# KIF13B (Kinesin-like protein KIF13B) in Homo sapiens (entries 1 to 214 of 644)

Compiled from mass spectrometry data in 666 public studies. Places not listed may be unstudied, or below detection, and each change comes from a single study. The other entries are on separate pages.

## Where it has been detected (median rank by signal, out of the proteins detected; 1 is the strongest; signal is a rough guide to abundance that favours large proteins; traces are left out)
- oocytes  no. 43 of 1900 (1 study)
- NCI-H929 cells  no. 340 of 8500 (1 study)
- decidua  no. 260 of 1900 (1 study)
- kidney tubulointerstitium  no. 530 of 6800 (1 study)
- cartilage chondrocytes  no. 410 of 3100 (1 study)
- tumor  no. 590 of 6200 (1 study)
- Hep3B2.1-7 cells  no. 620 of 6600 (1 study)
- SK-MEL-239 cells  no. 520 of 4700 (1 study)
- mammary xenograft tumor (Homo sapiens with Mus musculus)  no. 730 of 8100 (1 study)
- GSC456 glioblastoma stem cells  no. 780 of 7000 (1 study)
- germinal vesicle oocytes  no. 730 of 6000 (1 study)
- kidney cortex  no. 650 of 4600 (2 studies, 600 to 690)
- iPSC-derived retinal pigment epithelium  no. 840 of 7600 (1 study)
- pancreatic neuroendocrine neoplasm  no. 820 of 7000 (1 study)
- kidney tubules  no. 720 of 5000 (1 study)
- articular chondrocytes  no. 880 of 7200 (1 study)
- luminal progenitor cells  no. 800 of 5800 (1 study)
- blood platelets  no. 680 of 3700 (2 studies, 290 to 1100)
- organotypic epidermis  no. 930 of 6700 (1 study)
- 2-cell embryo  no. 890 of 6100 (1 study)
- nasal mucosa  no. 740 of 4000 (1 study)
- A549 cells (Homo sapiens with Simian adenovirus Y25 with Severe acute respiratory syndrome coronavirus 2)  no. 940 of 6400 (1 study)
- BT-549 cells  no. 1000 of 7000 (3 studies, 510 to 1200)
- liver spheroids  no. 920 of 5900 (1 study)
- SNU-423 cells  no. 990 of 6600 (1 study)
- A549-hACE2 cells  no. 1000 of 6700 (1 study)
- A549-hACE2 cells (Homo sapiens with Severe acute respiratory syndrome coronavirus 2)  no. 1000 of 6700 (1 study)
- NALM-6 cells  no. 1100 of 8100 (1 study)
- Huh7 cells (Homo sapiens with MERS coronavirus)  no. 1100 of 6900 (1 study)
- intestinal epithelial cell monolayers  no. 970 of 5500 (1 study)
- pancreatic tumor epithelium  no. 760 of 3200 (1 study)
- renal proximal tubular epithelial cells  no. 1200 of 7500 (1 study)
- renal proximal tubular epithelial cells (Homo sapiens with BK polyomavirus)  no. 1200 of 7500 (1 study)
- pancreatic stroma  no. 1000 of 5300 (1 study)
- synovial membrane  no. 1100 of 7000 (1 study)
- intestinal organoid monolayers (Homo sapiens with microbial community)  no. 1100 of 6300 (1 study)
- Calu-3 cells (Homo sapiens with Severe acute respiratory syndrome coronavirus 2)  no. 1200 of 7400 (4 studies, 230 to 1600)
- LM2 cells  no. 1200 of 7400 (1 study)
- testis  no. 880 of 3900 (2 studies, 490 to 1300)
- pancreatic duct-like organoids  no. 1000 of 5200 (2 studies, 670 to 1400)
- valve interstitial cells  no. 1300 of 7600 (1 study)
- pleura  no. 1100 of 5500 (1 study)
- chorionic villi  no. 580 of 1500 (1 study)
- MDA-MB-468 cells  no. 1200 of 6200 (4 studies, 800 to 1500)
- BT-474 cells  no. 1200 of 5800 (4 studies, 500 to 2400)
- brain organoids (Homo sapiens with Oropouche virus)  no. 1100 of 5200 (1 study)
- KBM-7 cells  no. 1300 of 7500 (1 study)
- lung airway cells  no. 600 of 1500 (1 study)
- Huh7 cells (Homo sapiens with SARS coronavirus)  no. 1300 of 6500 (1 study)
- fibroblasts (Homo sapiens with human cytomegalovirus)  no. 1300 of 6600 (1 study)
- prostate cancer organoids  no. 1400 of 7100 (1 study)
- HPAC cells  no. 1000 of 4100 (2 studies, 850 to 1200)
- honeycomb cyst airway  no. 980 of 3500 (1 study)
- skin-derived mast cells  no. 1100 of 4100 (1 study)
- ovarian carcinoma  no. 1100 of 4400 (1 study)
- LPS141 cells  no. 1400 of 6600 (1 study)
- RERF-LC-KJ cells  no. 970 of 3300 (1 study)
- enteroids  no. 1400 of 6300 (1 study)
- JJN-3 cells  no. 1600 of 8400 (1 study)
- MO3.13 cells  no. 630 of 1300 (2 studies, 83 to 1200)
- carotid atherosclerotic plaque  no. 1200 of 4400 (1 study)
- LS180 cells  no. 1800 of 11000 (1 study)
- iPSC-derived astrocytes (Homo sapiens with JC polyomavirus)  no. 1500 of 7600 (1 study)
- monocyte-derived mature dendritic cells (Homo sapiens with Human alphaherpesvirus 2)  no. 1100 of 3900 (1 study)
- placenta barrier model  no. 1500 of 7000 (1 study)
- colon goblet cells  no. 1500 of 6800 (1 study)
- colon mucosa  no. 1100 of 3700 (4 studies, 790 to 1300)
- MDA-MB-231-LM2 cells  no. 1300 of 5600 (1 study)
- colon  no. 1200 of 4400 (6 studies, 1100 to 2500)
- MEL202 R625G-DEG cells  no. 1600 of 7900 (1 study)
- metastatic pancreatic ductal adenocarcinoma tumor  no. 1500 of 7000 (1 study)
- A549 cells (Homo sapiens with Severe acute respiratory syndrome coronavirus 2)  no. 1500 of 6000 (2 studies, 1200 to 1700)
- fibroblasts (Homo sapiens with Murine respirovirus)  no. 1600 of 7300 (1 study)
- esophagus  no. 1400 of 5800 (3 studies, 710 to 2500)
- MRC-5 cells  no. 1500 of 5900 (1 study)
- kidney  no. 1200 of 3900 (5 studies, 800 to 1800)
- mature monocyte-derived dendritic cells (Homo sapiens with human herpesvirus 2)  no. 1200 of 3800 (1 study)
- patient-derived tumoroids  no. 1600 of 6600 (1 study)
- pancreatic tumor  no. 1700 of 7600 (3 studies, 980 to 1800)
- head and neck squamous cell carcinoma tumor  no. 1900 of 9200 (1 study)
- MRC-5 cells (Homo sapiens with Simian adenovirus Y25 with Severe acute respiratory syndrome coronavirus 2)  no. 1500 of 5900 (1 study)
- LP-1 cells  no. 1800 of 8100 (1 study)
- SKOV3-IP1 cells  no. 1600 of 6300 (1 study)
- mature monocyte-derived dendritic cells  no. 1200 of 3800 (1 study)
- Calu-3 cells  no. 1700 of 7400 (2 studies, 1500 to 1900)
- KM12L4a cells  no. 1500 of 5600 (1 study)
- bone marrow plasma cells  no. 1400 of 4900 (2 studies, 550 to 2300)
- mature monocyte-derived dendritic cells (Homo sapiens with human herpesvirus 1)  no. 1200 of 3800 (1 study)
- kidney tubular epithelial cells  no. 1900 of 9200 (1 study)
- urothelial cells  no. 1700 of 7500 (1 study)
- peripheral blood mononuclear cells  no. 1600 of 6100 (4 studies, 640 to 3500)
- LS1034 cells  no. 1800 of 7900 (1 study)
- urothelial cells (Homo sapiens with BK polyomavirus)  no. 1800 of 7500 (1 study)
- colon organoids  no. 1500 of 5400 (2 studies, 470 to 2500)
- T47D cells  no. 1500 of 5600 (5 studies, 870 to 3500)
- colorectal adenoma  no. 1500 of 5200 (2 studies, 1300 to 1600)
- K029A cells  no. 1700 of 6600 (1 study)
- COR-L24 cells  no. 1900 of 8500 (1 study)
- HPAF-II cells  no. 1300 of 3800 (2 studies, 1200 to 1300)
- retinal pigment epithelium  no. 1800 of 7100 (1 study)
- adipose tissue mast cells  no. 1100 of 3000 (1 study)
- monocyte-derived mature dendritic cells  no. 1300 of 3900 (1 study)
- HLE-B3 cells  no. 1500 of 4600 (1 study)
- AsPC-1 cells  no. 1400 of 4000 (3 studies, 840 to 1800)
- endothelial colony forming cells  no. 2000 of 8300 (1 study)
- temporal cortex  no. 1500 of 4800 (2 studies, 1000 to 2000)
- Capan-2 cells  no. 1600 of 4900 (1 study)
- transplanted colon organoids  no. 1500 of 4700 (1 study)
- platelets  no. 1300 of 3500 (4 studies, 1000 to 1900)
- colon cancer cells  no. 1800 of 6100 (1 study)
- lung  no. 1900 of 7300 (4 studies, 1200 to 2600)
- sperm  no. 1600 of 4500 (4 studies, 400 to 2700)
- ovarian clear cell carcinoma cells  no. 1800 of 6100 (1 study)
- adrenal gland  no. 1900 of 6900 (2 studies, 1800 to 2100)
- monocyte-derived macrophages  no. 1800 of 5700 (5 studies, 1600 to 3000)
- skin mast cells  no. 1300 of 2900 (1 study)
- skin organoid epidermis  no. 2000 of 7100 (1 study)
- olfactory mucosa  no. 1400 of 3300 (1 study)
- Ishikawa cells  no. 2000 of 6800 (1 study)
- pancreatic cancer cell lines  no. 1400 of 3500 (1 study)
- GAMG cells  no. 2000 of 7000 (2 studies, 1400 to 2600)
- pancreas  no. 1900 of 6200 (3 studies, 1200 to 2100)
- OCI-Ly1 cells  no. 2100 of 7900 (1 study)
- D283 Med cells  no. 2400 of 9600 (1 study)
- HFFF-TERT fibroblasts (Homo sapiens with Human betaherpesvirus 5)  no. 2000 of 7000 (2 studies, 1400 to 2700)
- mesenchymal stem cells  no. 2000 of 6900 (2 studies, 1300 to 2700)
- intestine  no. 1200 of 2600 (1 study)
- WM239A cells  no. 2100 of 7200 (1 study)
- dentate gyrus  no. 1700 of 4900 (1 study)
- MCF10A cells  no. 2100 of 7300 (4 studies, 1500 to 3200)
- CFPAC-1 cells  no. 1200 of 2200 (2 studies, 980 to 1300)
- colorectal tumor  no. 1800 of 5100 (4 studies, 990 to 2400)
- HFFF2 cells (Homo sapiens with Human betaherpesvirus 5)  no. 2100 of 6800 (1 study)
- macrophages  no. 1500 of 3600 (2 studies, 1300 to 1700)
- granulosa cells  no. 1800 of 5200 (2 studies, 1400 to 2200)
- HFFF-TERT fibroblasts (Homo sapiens with human cytomegalovirus)  no. 1900 of 5800 (1 study)
- iPSC-derived macrophages  no. 2100 of 7200 (2 studies, 920 to 3300)
- low-grade serous ovarian cancer cells  no. 1500 of 3400 (1 study)
- KM12SM cells  no. 2000 of 6700 (1 study)
- monocyte-derived mature dendritic cells (Homo sapiens with Human alphaherpesvirus 1)  no. 1600 of 3900 (1 study)
- stratum corneum  no. 1500 of 3500 (1 study)
- colorectal cancer organoids  no. 2000 of 6200 (3 studies, 1300 to 2400)
- spleen  no. 1400 of 3200 (1 study)
- ileum  no. 1500 of 3500 (1 study)
- U-87 MG cells  no. 1900 of 5200 (4 studies, 1600 to 2700)
- HaCaT cells (Homo sapiens with Human alphaherpesvirus 1)  no. 2000 of 5800 (1 study)
- Huh7 cells  no. 2300 of 7900 (6 studies, 1000 to 2900)
- glioma stem cells  no. 2400 of 8500 (2 studies, 2300 to 2500)
- iPSC-derived microglia  no. 2100 of 6500 (3 studies, 2100 to 2800)
- OPM-2 cells  no. 2400 of 8100 (1 study)
- jejunal enterocytes  no. 2100 of 6200 (1 study)
- tear fluid  no. 1500 of 3100 (3 studies, 950 to 1800)
- HCCLM3 cells  no. 2000 of 5800 (1 study)
- cultured breast cell line  no. 2200 of 6900 (1 study)
- small airway  no. 1400 of 2600 (1 study)
- pancreatic islets  no. 1800 of 4700 (3 studies, 990 to 2000)
- CaOV3 cells  no. 1900 of 5000 (1 study)
- endothelial cells  no. 1800 of 4300 (1 study)
- exocrine pancreas  no. 2200 of 6700 (1 study)
- liver  no. 1800 of 4700 (17 studies, middle half 1500 to 2400)
- lung adenocarcinoma cells  no. 2300 of 7100 (2 studies, 2000 to 2500)
- bronchoalveolar lavage fluid  no. 1800 of 4600 (1 study)
- SW1990 cells  no. 2300 of 7000 (1 study)
- A549 cells (Homo sapiens with Influenza B virus)  no. 2000 of 5300 (1 study)
- DKFZ-BT66 cells  no. 2100 of 5700 (1 study)
- naive B cells  no. 1200 of 1800 (1 study)
- hTERT RPE-1 cells  no. 2400 of 7800 (2 studies, 2100 to 2700)
- THP-1 macrophages (Homo sapiens with Vaccinia virus)  no. 2400 of 7200 (1 study)
- MAST109 cells  no. 2600 of 8700 (1 study)
- bronchial epithelial cells (Homo sapiens with Severe acute respiratory syndrome-related coronavirus)  no. 2000 of 5400 (1 study)
- midbrain organoids  no. 2200 of 6300 (1 study)
- lentoid bodies  no. 2600 of 8700 (1 study)
- myotubes  no. 1300 of 2100 (1 study)
- bronchial epithelial cells (Homo sapiens with Severe acute respiratory syndrome coronavirus 2)  no. 2000 of 5400 (1 study)
- umbilical vein endothelial cells  no. 2200 of 5900 (3 studies, 1900 to 3800)
- T-ALL cells  no. 2400 of 7500 (1 study)
- MCF7 and T47D cells  no. 2400 of 7400 (1 study)
- HT-29 cells  no. 2600 of 8300 (4 studies, 1500 to 3300)
- high-grade glioma  no. 1900 of 4600 (1 study)
- A-498 cells  no. 2400 of 7400 (1 study)
- CD34+ hematopoietic stem/progenitor cells  no. 2400 of 7000 (1 study)
- HUVEC  no. 2300 of 6500 (5 studies, 1600 to 3100)
- Ramos cells  no. 2300 of 6600 (3 studies, 2100 to 3200)
- prostate tumor orthograft (Homo sapiens with Mus musculus)  no. 1600 of 3100 (1 study)
- BT-20 cells  no. 2600 of 8100 (1 study)
- glioblastoma stem cells  no. 1700 of 3400 (1 study)
- white matter  no. 1900 of 4100 (2 studies, 680 to 3000)
- MDA-MB-231 cells  no. 2300 of 6300 (16 studies, middle half 1400 to 4000)
- lung endothelial cells  no. 2700 of 8500 (1 study)
- ARPE-19 cells  no. 2600 of 8300 (1 study)
- HepG2 cells  no. 2400 of 6700 (17 studies, middle half 2200 to 3100)
- breast  no. 2400 of 6600 (2 studies, 1700 to 3000)
- VL-17A cells  no. 2300 of 6100 (1 study)
- intermediate monocytes  no. 1900 of 4100 (1 study)
- trophectoderm-like cells  no. 2700 of 8600 (1 study)
- NCI-H660 cells  no. 2900 of 9500 (1 study)
- monocytes (Homo sapiens with Zika virus)  no. 1600 of 2800 (1 study)
- SK-OV-3 cells  no. 2000 of 4400 (4 studies, 660 to 2500)
- HFFF-TERT fibroblasts  no. 2500 of 6900 (2 studies, 1800 to 3200)
- pheochromocytoma cells  no. 1800 of 3600 (1 study)
- MOLM-13 cells  no. 2600 of 7600 (2 studies, 2400 to 2800)
- A549 cells  no. 2500 of 6900 (21 studies, middle half 2100 to 3000)
- 1321N1 cells  no. 3100 of 11000 (1 study)
- breast tumor  no. 1900 of 3900 (6 studies, 660 to 2500)
- kidney endothelial cells  no. 2800 of 8500 (1 study)
- low-grade serous ovarian carcinoma cell lines  no. 2200 of 5500 (1 study)
- RS4;11 cells  no. 2300 of 5800 (1 study)
- monocytes  no. 1600 of 2800 (3 studies, 1500 to 1700)
- induced hepatocytes  no. 2300 of 5900 (1 study)
- KCNR cells  no. 2900 of 8700 (1 study)
- Mast97 cells  no. 2900 of 8700 (1 study)
- NCI-H2030 cells  no. 2400 of 6200 (1 study)
- blood outgrowth endothelial cells  no. 2800 of 8300 (1 study)
- cardiac endothelial cells  no. 2800 of 8400 (1 study)